**LOC100519130 (M20_dimer domain-containing protein), Sus scrofa**

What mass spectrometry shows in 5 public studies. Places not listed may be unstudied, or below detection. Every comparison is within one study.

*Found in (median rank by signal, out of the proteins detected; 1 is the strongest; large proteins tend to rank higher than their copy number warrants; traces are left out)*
• kidney [#230 of 3300 (1 study)]
• glomerulus [#440 of 1400 (1 study)]
• blood serum [#210 of 320 (1 study)]
• oocytes [#660 of 1700 (1 study)]
• liver [#3800 of 5600 (1 study)]